# Human serum metabolites in mild COVID-19 within five days of onset versus SARS-CoV-2-negative patients

Residual serum was collected from hospital patients tested for SARS-CoV-2 by RT-PCR and profiled for polar metabolites by targeted LC-MS/MS. Patients who tested positive were sampled within five days of symptom onset and graded later by outcome; mild disease means infection without pneumonia. The comparison group is patients who tested negative, not healthy volunteers.

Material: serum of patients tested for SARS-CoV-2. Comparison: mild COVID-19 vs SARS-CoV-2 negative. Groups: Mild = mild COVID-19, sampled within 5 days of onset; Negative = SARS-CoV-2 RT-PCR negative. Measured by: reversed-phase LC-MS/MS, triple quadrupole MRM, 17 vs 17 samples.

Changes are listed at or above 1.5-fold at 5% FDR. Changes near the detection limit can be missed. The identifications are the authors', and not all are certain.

Of 72 compounds compared, 3 were higher and 4 lower in “Mild” than in “Negative”.

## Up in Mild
  Serotonin [2.8x, 16/17 agree]
  FAD [2.6x, 17/17 agree]
  Adenylosuccinic acid [1.7x, 16/17 agree]

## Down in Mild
  Cystathionine [2x, 16/17 agree]
  Cytidine [1.8x, 16/17 agree]
  Adenine [1.6x, 15/17 agree]
  S-Adenosylhomocysteine [1.6x, 17/17 agree]

Serotonin in serum comes mostly from platelets that release it during clotting, so it reflects platelet count and activation as well as disease. Adenylosuccinate, an intermediate of de novo purine synthesis, is raised even in mild disease. The negative patients were sampled over a shorter period at a single hospital.